# V5H8F9 – Solute carrier organic anion transporter family member in Ixodes ricinus

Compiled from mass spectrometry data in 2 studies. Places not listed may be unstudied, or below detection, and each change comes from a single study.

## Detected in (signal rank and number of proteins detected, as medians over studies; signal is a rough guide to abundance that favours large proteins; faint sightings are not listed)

- midgut [rank 360 of 940 (2 studies, 330 to 390)]

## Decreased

- 3 days of feeding vs unfed — midgut of adult female Ixodes ricinus ticks — 5.6× (n=3)
- 5 days of feeding vs unfed — midgut of adult female Ixodes ricinus ticks — quantified only in Unfed (n=3)
- 11 days after detachment vs unfed — midgut of adult female Ixodes ricinus ticks — quantified only in Unfed (n=3)